Title: Mus musculus Serpinb6a, Serine (or cysteine) peptidase inhibitor, clade B, member 6a

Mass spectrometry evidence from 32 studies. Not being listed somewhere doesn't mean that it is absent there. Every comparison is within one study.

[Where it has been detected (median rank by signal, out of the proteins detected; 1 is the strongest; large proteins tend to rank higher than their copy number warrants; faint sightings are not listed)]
- ML-1 cells  rank 140 of 7000 (1 study)
- AML12 cells  rank 110 of 4100 (1 study)
- N9 microglia  rank 160 of 6300 (1 study)
- muscle  rank 190 of 3500 (1 study)
- fibroblasts  rank 320 of 7900 (1 study)
- KPK cells  rank 260 of 3700 (1 study)
- lens fiber cells  rank 230 of 2300 (1 study)
- right atrium  rank 370 of 5500 (1 study)
- left atrium  rank 380 of 5500 (1 study)
- cortical astrocytes  rank 330 of 3900 (2 studies, 94 to 570)
- Hepa 1-6 cells  rank 360 of 4500 (1 study)
- aorta  rank 250 of 1500 (3 studies, 220 to 270)
- right ventricle  rank 420 of 3600 (2 studies, 380 to 450)
- left ventricle  rank 430 of 3500 (2 studies, 430 to 440)
- kidney (Mus musculus with Mouse kidney parvovirus)  rank 380 of 2100 (1 study)
- plantaris muscle  rank 160 of 300 (1 study)
- MH22a cells  rank 820 of 6300 (1 study)
- thalamus  rank 1000 of 8800 (1 study)
- olfactory bulb  rank 690 of 2800 (1 study)
- tendon  rank 640 of 2300 (1 study)
- KP-1 cells  rank 890 of 3600 (1 study)
- lung endothelial cells  rank 480 of 900 (1 study)
- posterior presomitic mesoderm  rank 1500 of 7400 (1 study)
- NSC-34 cells  rank 1400 of 6300 (1 study)
- anterior presomitic mesoderm  rank 1600 of 7500 (1 study)
- somites  rank 1700 of 7500 (1 study)
- reticulocytes  rank 1100 of 2000 (1 study)
- blood basophils  rank 1600 of 3700 (1 study)
- B cells  rank 2600 of 7500 (1 study)

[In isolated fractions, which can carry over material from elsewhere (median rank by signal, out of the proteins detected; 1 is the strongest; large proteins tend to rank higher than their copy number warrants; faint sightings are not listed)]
- MH-S cells, extracellular vesicles  rank 210 of 4300 (1 study)
- brain microvessels, microvascular fragments  rank 320 of 9100 (1 study)
- 4T1 cells, extracellular vesicles  rank 180 of 1100 (1 study)

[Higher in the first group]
- liver of Ldlr-deficient mice | high-fat diet vs regular chow diet, 6 months | 17x (n=6)
- sorted blood reticulocytes of mice | Maea conditional knockout (Vav1-Cre) vs wild type | 2x (n=2)
- skeletal muscle of mice | old vs young mice, both on ad libitum diet | 1.5x (n=3)

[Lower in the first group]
- splenic CD23+ B cells from mice, purified and stimulated in vitro | TLR9 ligand added vs none, in wild-type B cells stimulated with anti-IgM and anti-CD40 | 1.6x (n=4)
- splenic CD23+ B cells from mice, purified and stimulated in vitro | TLR9 ligand added vs none, in Rock1 knockout B cells stimulated with anti-IgM and anti-CD40 | 2.1x (n=4)
- astrocytes cultured from postnatal cerebral cortex of C57BL/6J mice | EGF + bFGF vs bFGF alone (10-day culture) | 1.8x (n=4)
- intestinal epithelial cells isolated from the colon of mice | wild-type Citrobacter rodentium infection vs uninfected | 2x (n=2)
- extracellular vesicles from mouse macrophage cultures | Ba-EVs (periodontitis model) vs control EVs | 1.7x (n=3)

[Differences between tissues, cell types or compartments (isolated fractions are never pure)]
- Mus musculus | liver vs brain | 1.4x lower (n=2)